# Gallus gallus F1NH79, DNA helicase

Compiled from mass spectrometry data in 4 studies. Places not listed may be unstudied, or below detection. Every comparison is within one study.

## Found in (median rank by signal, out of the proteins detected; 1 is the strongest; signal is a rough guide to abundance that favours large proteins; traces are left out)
- chondrogenic micromass culture  no. 610 of 5900 (1 study)
- bursa of Fabricius (Gallus gallus with Reticuloendotheliosis virus)  no. 600 of 5600 (1 study)
- midbrain  no. 1300 of 5800 (1 study)

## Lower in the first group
- day 15 vs day 1 of chondrogenic culture [chondrogenic micromass cultures from chicken embryonic limb bud chondroprogenitor cells]: 3.4-fold (n=3)

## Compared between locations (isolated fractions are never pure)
- migrasomes (collagen) vs cell body [Gallus gallus embryo cells]: 1.5-fold lower (n=3)